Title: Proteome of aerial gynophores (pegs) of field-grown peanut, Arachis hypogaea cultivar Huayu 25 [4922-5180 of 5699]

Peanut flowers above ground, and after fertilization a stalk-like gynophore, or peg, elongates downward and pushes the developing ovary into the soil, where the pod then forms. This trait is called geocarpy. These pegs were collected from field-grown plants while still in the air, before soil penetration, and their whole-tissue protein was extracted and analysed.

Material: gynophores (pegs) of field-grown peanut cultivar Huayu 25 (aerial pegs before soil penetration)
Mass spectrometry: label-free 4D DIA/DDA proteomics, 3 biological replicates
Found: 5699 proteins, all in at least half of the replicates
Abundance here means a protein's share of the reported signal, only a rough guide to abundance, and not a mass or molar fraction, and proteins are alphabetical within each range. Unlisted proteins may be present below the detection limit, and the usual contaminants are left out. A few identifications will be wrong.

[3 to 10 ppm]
WD_REPEATS_REGION domain-containing protein (Ahy_A04g020829)
c-Myc-binding protein-like isoform A(predicted) (Ahy_A06g027584)
Tryptophanyl-tRNA synthetase (Ahy_A07g033267)
4-coumarate:CoA ligase-like protein(predicted) (Ahy_A08g041244)
protein SIEVE ELEMENT OCCLUSION B-like isoform X2(predicted) (Ahy_A09g043280)
Putative envelope ADP,ATP carrier protein, chloroplastic (Fragment)(predicted) (Ahy_B02g061181)
WD40 repeat-containing protein SMU1(predicted) (Ahy_B02g061420)
UPF0020 domain-containing protein (Ahy_B03g062185)
Biotin carboxyl carrier protein of acetyl-CoA carboxylase (Ahy_B04g073659)
Subtilisin-like protease SBT1.7(predicted) (Ahy_B06g085930)
Ras domain-containing protein(predicted) (Ahy_B08g092482)
Proton pump-interactor 1(predicted) (Ahy_B08g092608)
Putative glutathione S-transferase (Ahy_B09g099642)

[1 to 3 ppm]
Acetyl-CoA carboxytransferase (accA2)
CRAL-TRIO domain-containing protein (Ahy_A01g000654)
Vesicle-associated membrane protein 724(predicted) (Ahy_A01g000959)
Heparanase-like protein 3 isoform A(predicted) (Ahy_A01g001285)
Nuclear pore complex protein NUP43 (Fragment)(predicted) (Ahy_A01g001409)
Protein kinase domain-containing protein (Ahy_A01g001415)
PMR5N domain-containing protein (Ahy_A01g001725)
Vacuolar protein sorting-associated protein 27(predicted) (Ahy_A01g001773)
FKBP12-interacting protein of 37 kDa isoform A(predicted) (Ahy_A01g001811)
C2H2-type domain-containing protein (Ahy_A01g002985)
Protein kinase domain-containing protein (Ahy_A01g003036)
CAP10 domain-containing protein (Ahy_A01g004412)
CRAL-TRIO domain-containing protein (Ahy_A01g004561)
Beta-(1,2)-xylosyltransferase isoform A(predicted) (Ahy_A01g004646)
Endoglucanase (Ahy_A02g004995)
F-box domain-containing protein (Ahy_A02g005102)
Cell division cycle 5-related protein(predicted) (Ahy_A02g005454)
Protein PROTON GRADIENT REGULATION 5, chloroplastic(predicted) (Ahy_A02g005770)
Epimerase domain-containing protein (Ahy_A02g006318)
MSP domain-containing protein (Ahy_A02g006420)
Indole-3-glycerol-phosphate synthase (Ahy_A02g006516)
Rubisco accumulation factor 1.2, chloroplastic (Fragment)(predicted) (Ahy_A02g006635)
Beta-glucosidase(predicted) (Ahy_A02g006708)
Glutaminase (Ahy_A02g006755)
DNA replication complex GINS protein SLD5 (Ahy_A02g007439)
Ribosomal protein S7(predicted) (Ahy_A02g008637)
Epimerase domain-containing protein (Ahy_A02g009633)
BRO1 domain-containing protein(predicted) (Ahy_A02g009725)
Formin-like protein (Ahy_A02g009764)
PLCXc domain-containing protein (Ahy_A02g010100)
Reticulon-like protein (Ahy_A03g010262)
Lysine ketoglutarate reductase trans-splicing protein(predicted) (Ahy_A03g010633)
TPR repeat-containing thioredoxin TDX(predicted) (Ahy_A03g010724)
S4 RNA-binding domain-containing protein (Ahy_A03g011545)
Inorganic diphosphatase (Ahy_A03g011773)
S-adenosylmethionine carrier 1, chloroplastic/mitochondrial isoform X1(predicted) (Ahy_A03g011987)
RNA-binding protein 39(predicted) (Ahy_A03g012052)
Chromosome condensation regulator RCC1 repeat protein(predicted) (Ahy_A03g012201)
Calcium-binding mitochondrial carrier protein SCaMC-2 isoform A(predicted) (Ahy_A03g012329)
Copine-3(predicted) (Ahy_A03g012358)
BED-type domain-containing protein (Ahy_A03g012587)
PDZ domain-containing protein (Ahy_A03g012908)
C2 NT-type domain-containing protein(predicted) (Ahy_A03g013724)
Metallophos domain-containing protein (Ahy_A03g014219)
Actin-related protein 4 (Fragment)(predicted) (Ahy_A03g014314)
Peptidase_S26 domain-containing protein (Ahy_A03g014392)
Derlin (Ahy_A03g014520)
PMEI domain-containing protein(predicted) (Ahy_A03g015908)
Arogenate dehydratase (Ahy_A03g016827)
Geranylgeranyl transferase type I subunit beta (Ahy_A04g017190)
subtilisin-like protease Glyma18g48580 isoform X1(predicted) (Ahy_A04g017840)
ATP-dependent RNA helicase DDX6/DHH1(predicted) (Ahy_A04g018312)
KH domain-containing protein (Ahy_A04g018661)
Transmembrane protein, putative(predicted) (Ahy_A04g018817)
Cysteine-rich repeat secretory protein 55 (Fragment)(predicted) (Ahy_A04g019617)
Oxysterol-binding protein(predicted) (Ahy_A04g019739)
C2 domain-containing protein (Ahy_A04g020162)
GBF-interacting protein 1 isoform A(predicted) (Ahy_A04g020944)
Enhancer of mRNA-decapping protein 4 isoform A(predicted) (Ahy_A04g021050)
ADP-ribosylation factor-related protein 1(predicted) (Ahy_A04g021297)
At3g32930(predicted) (Ahy_A04g021597)
IST1-like protein(predicted) (Ahy_A05g021762)
CAP10 domain-containing protein(predicted) (Ahy_A05g021981)
MFS domain-containing protein (Ahy_A05g022103)
ATP synthase mitochondrial f1 complex assembly factor 1-like protein (Fragment)(predicted) (Ahy_A05g022438)
Auxin efflux carrier component (Ahy_A05g022828)
Plant/T32G24-2 protein(predicted) (Ahy_A05g023020)
Polyribonucleotide nucleotidyltransferase (Ahy_A05g023460)
Abhydrolase_3 domain-containing protein (Ahy_A05g023814)
Subtilisin-like protease SBT1.3(predicted) (Ahy_A05g023908)
BSD domain-containing protein (Ahy_A05g023974)
4-coumarate--CoA ligase 2 isoform A(predicted) (Ahy_A05g024854)
VOC domain-containing protein (Ahy_A05g024971)
Thylakoid lumenal protein TL20.3, chloroplastic(predicted) (Ahy_A05g025837)
Riboflavin synthase(predicted) (Ahy_A06g025885)
Beta-galactosidase(predicted) (Ahy_A06g026257)
WAT1-related protein (Ahy_A06g026279)
N-acetyltransferase domain-containing protein (Ahy_A06g026486)
Glutathione peroxidase (Ahy_A06g026549)
BSD domain-containing protein (Ahy_A06g026566)
S1 domain-containing protein (Ahy_A06g026567)
C2(predicted) (Ahy_A06g026665)
Aa_trans domain-containing protein (Ahy_A06g026896)
Pyrrolidone-carboxylate peptidase(predicted) (Ahy_A06g027292)
Protein ECERIFERUM 2 (Fragment)(predicted) (Ahy_A06g027505)
WD_REPEATS_REGION domain-containing protein (Ahy_A06g027808)
S-(hydroxymethyl)glutathione dehydrogenase (Ahy_A06g027814)
Rhodanese domain-containing protein (Ahy_A06g028494)
ENTH domain-containing protein (Ahy_A06g030774)
Ubiquitin-like domain-containing protein (Ahy_A06g030897)
ABC transporter domain-containing protein (Ahy_A06g030942)
Cytochrome P450 71D10 (Fragment)(predicted) (Ahy_A07g031183)
Cytochrome P450 71D10(predicted) (Ahy_A07g031186)
Citrate synthase (Ahy_A07g031372)
(1->3)-beta-glucan endohydrolase (Ahy_A07g031649)
Laccase (Ahy_A07g031992)
Methyltransferase (Ahy_A07g032044)
microsomal glutathione S-transferase 3(predicted) (Ahy_A07g032313)
t-SNARE coiled-coil homology domain-containing protein(predicted) (Ahy_A07g033435)
BPL/LPL catalytic domain-containing protein (Ahy_A07g033633)
Glutaredoxin-like protein (Ahy_A07g033660)
Phosphomevalonate kinase (Ahy_A07g034055)
SH3 domain-containing protein (Ahy_A07g035445)
Isocitrate dehydrogenase (Ahy_A07g036106)
Dehydrin COR47(predicted) (Ahy_A07g036249)
Fe2OG dioxygenase domain-containing protein (Ahy_A07g037025)
Kinesin-like protein (Ahy_A07g037341)
Cytochrome P450 monooxygenase CYP701A16 (Fragment)(predicted) (Ahy_A07g037425)
Protein TIC 22, chloroplastic(predicted) (Ahy_A08g037900)
tRNA_edit domain-containing protein (Ahy_A08g038282)
VPS9 domain-containing protein (Ahy_A08g038339)
t-SNARE coiled-coil homology domain-containing protein (Ahy_A08g038484)
Phosphoenolpyruvate carboxykinase (ATP) (Ahy_A08g038631)
Photosystem I (Ahy_A08g038877)
3-hydroxyisobutyrate dehydrogenase(predicted) (Ahy_A08g038966)
Eukaryotic initiation factor 4A-10(predicted) (Ahy_A08g038989)
Glyco_hydro_18 domain-containing protein (Ahy_A08g039230)
Protein DETOXIFICATION (Ahy_A08g039627)
diacylglycerol kinase (Ahy_A08g039720)
60S ribosomal protein L13 (Ahy_A08g039729)
Trafficking protein particle complex subunit (Ahy_A08g040017)
Ubiquitin carboxyl-terminal hydrolase (Ahy_A08g040170)
LRRNT_2 domain-containing protein (Ahy_A08g040331)
Ribosomal L28 family(predicted) (Ahy_A08g040742)
(1->3)-beta-glucan endohydrolase (Ahy_A08g040765)
D-3-phosphoglycerate dehydrogenase (Ahy_A09g042173)
Lipase (Ahy_A09g042183)
Putative early light induced protein (Fragment)(predicted) (Ahy_A09g042397)
ABC transporter domain-containing protein (Ahy_A09g042531)
Nuclear pore complex protein NUP1 (Fragment)(predicted) (Ahy_A09g042844)
ADF-H domain-containing protein (Ahy_A09g043436)
SEO_N domain-containing protein(predicted) (Ahy_A09g043440)
Protein kinase domain-containing protein (Ahy_A09g043944)
Golgi apparatus membrane protein TVP23 (Ahy_A09g044958)
Protoporphyrinogen oxidase (Ahy_A09g045116)
NAD(P)-bd_dom domain-containing protein(predicted) (Ahy_A09g045912)
Spermidine hydroxycinnamoyl transferase isoform B(predicted) (Ahy_A09g045924)
Carboxypeptidase (Ahy_A09g045940)
Purple acid phosphatase (Ahy_A10g047588)
Pectinesterase (Ahy_A10g048477)
NAC-A/B domain-containing protein (Ahy_A10g048905)
KxDL domain-containing protein (Ahy_A10g049774)
Ferritin (Ahy_A10g049929)
Urease (Ahy_A10g050566)
Polysacc_synt_4 domain-containing protein (Ahy_A10g050643)
Protein VACUOLELESS1 (Ahy_A10g050670)
Protein kinase domain-containing protein (Ahy_A10g050791)
2-nitropropane dioxygenase-like protein(predicted) (Ahy_A10g050829)
Ubiquitin thioesterase (Ahy_A10g050997)
Allantoinase (Ahy_A10g051072)
Alpha-mannosidase (Ahy_B01g051388)
CTP synthase (Ahy_B01g051430)
phosphomethylpyrimidine synthase, chloroplastic isoform X1(predicted) (Ahy_B01g051860)
Enhancer of mRNA-decapping protein 4 isoform A(predicted) (Ahy_B01g051986)
TPR_REGION domain-containing protein (Ahy_B01g055337)
Transcription termination factor like(predicted) (Ahy_B01g055739)
Mo25 family protein(predicted) (Ahy_B01g056127)
Cytochrome b561 and DOMON domain-containing protein (Ahy_B01g056129)
SUN domain-containing protein (Ahy_B01g056744)
AB hydrolase-1 domain-containing protein (Ahy_B02g057375)
DnaJ protein isogeny(predicted) (Ahy_B02g057955)
GOLD domain-containing protein(predicted) (Ahy_B02g058010)
SRP54 domain-containing protein (Ahy_B02g058045)
WPP domain-containing protein (Ahy_B02g059146)
Glycerol-3-phosphate dehydrogenase (Ahy_B02g060086)
40S ribosomal protein S24 (Ahy_B02g060245)
Aldo_ket_red domain-containing protein (Ahy_B02g060782)
Ubiquitinyl hydrolase 1 (Ahy_B02g061013)
Rab-GAP TBC domain-containing protein (Ahy_B03g061745)
1,4-dihydroxy-2-naphthoyl-CoA synthase, peroxisomal(predicted) (Ahy_B03g062777)
Cytochrome c oxidase assembly protein COX11, mitochondrial(predicted) (Ahy_B03g062939)
H15 domain-containing protein (Ahy_B03g062983)
Monothiol glutaredoxin-S17(predicted) (Ahy_B03g063225)
Hydrolase_4 domain-containing protein (Ahy_B03g063292)
tRNA-splicing ligase RtcB(predicted) (Ahy_B03g063406)
AAA domain-containing protein (Ahy_B03g064520)
Str_synth domain-containing protein (Ahy_B03g065337)
Calcium-transporting ATPase (Ahy_B03g065774)
Putative von Willebrand factor, type A(predicted) (Ahy_B03g066636)
PDZ domain-containing protein (Ahy_B03g067144)
UDP-glycosyltransferase(predicted) (Ahy_B03g068286)
Usp domain-containing protein (Ahy_B03g068313)
C2H2-type domain-containing protein (Ahy_B03g068745)
ENTH domain-containing protein (Ahy_B04g069036)
patellin-6(predicted) (Ahy_B04g071223)
Mitochondrial inner membrane protease subunit 2 (Ahy_B04g072981)
Glutaminase (Ahy_B04g072983)
Protein kinase domain-containing protein (Ahy_B04g073053)
Membrane-anchored ubiquitin-fold protein (Ahy_B04g073185)
Leucine carboxyl methyltransferase 1 homolog (Ahy_B04g073424)
PREDICTED(predicted) (Ahy_B05g074101)
Saposin B-type domain-containing protein (Ahy_B05g074627)
Annexin (Ahy_B05g075570)
Putative gibberellin regulated protein(predicted) (Ahy_B05g075983)
CRAL-TRIO domain-containing protein (Ahy_B05g076335)
Abhydrolase_3 domain-containing protein (Ahy_B05g078600)
cyclin-B1-2-like(predicted) (Ahy_B05g078770)
Cytochrome P450 81E8(predicted) (Ahy_B05g079634)
DUF4101 domain-containing protein (Ahy_B06g079855)
Putative DUF21 domain-containing protein (Fragment)(predicted) (Ahy_B06g080003)
ABC transporter C family member 4 isoform A(predicted) (Ahy_B06g080543)
Ribosomal_L18e/L15P domain-containing protein (Ahy_B06g080562)
FAM192A_Fyv6_N domain-containing protein (Ahy_B06g080585)
Probable cytosolic iron-sulfur protein assembly protein CIAO1 homolog (Ahy_B06g083268)
BURP domain-containing protein(predicted) (Ahy_B06g085401)
2Fe-2S ferredoxin-type domain-containing protein (Ahy_B06g085485)
Putative sulfite oxidase(predicted) (Ahy_B06g085499)
HpcH_HpaI domain-containing protein (Ahy_B06g085662)
50S ribosomal protein L31 (Ahy_B06g086144)
HECT-type E3 ubiquitin transferase (Ahy_B07g086471)
Serine hydroxymethyltransferase (Ahy_B07g086518)
UDP-glycosyltransferase 87A1(predicted) (Ahy_B07g087099)
Adenylosuccinate lyase (Ahy_B07g087856)
Omp85 domain-containing protein (Ahy_B07g088044)
Methyltransferase (Ahy_B07g088051)
SHSP domain-containing protein (Ahy_B07g088352)
T-complex protein 1 subunit eta (Ahy_B07g088363)
TLC domain-containing protein(predicted) (Ahy_B07g088517)
Cytochrome b561 and DOMON domain-containing protein (Fragment)(predicted) (Ahy_B07g088925)
Clp R domain-containing protein (Ahy_B08g089088)
J domain-containing protein (Ahy_B08g089232)
Cysteinyl-tRNA synthetase (Ahy_B08g089319)
Putative peroxygenase 5(predicted) (Ahy_B08g090008)
Plant intracellular Ras-group-related LRR protein 6 isoform A(predicted) (Ahy_B08g092693)
Lactamase_B domain-containing protein (Ahy_B08g094318)
Glycosyltransferase (Ahy_B09g094602)
9 kDa polypeptide (Ahy_B09g095672)
Protein translocase subunit SecA (Ahy_B09g096120)
Peroxidase (Ahy_B09g097505)
Basic 7S globulin (Ahy_B09g097769)
Leucine-rich repeat receptor-like serine/threonine-protein kinase (Ahy_B09g098788)
Lectin (Ahy_B09g098991)
Serine/threonine-protein phosphatase (Ahy_B10g100341)
Chitinase (Ahy_B10g100380)
O-fucosyltransferase family protein (Ahy_B10g101833)
O-fucosyltransferase family protein (Ahy_B10g102215)
N-acetyl-glutamate semialdehyde dehydrogenase (Ahy_B10g102965)
Cytochrome b561 and DOMON domain-containing protein (Ahy_B10g103684)
LEA_2 domain-containing protein (Ahy_B10g105865)
Lipase_GDSL domain-containing protein (Ahy_B10g105994)
UBX domain-containing protein (Ahy_Scaffold1g106645)
Transmembrane protein 53 (Fragment)(predicted) (Ahy_Scaffold1g106745)
heat shock factor protein HSF8(predicted) (Ahy_Scaffold1g107414)
Putative membrane protein isoform A(predicted) (Ahy_Scaffold1g107428)
Peptidase A1 domain-containing protein (Ahy_Scaffold5g107794)
CDP-diacylglycerol-glycerol-3-phosphate 3-phosphatidyltransferase (PGP1)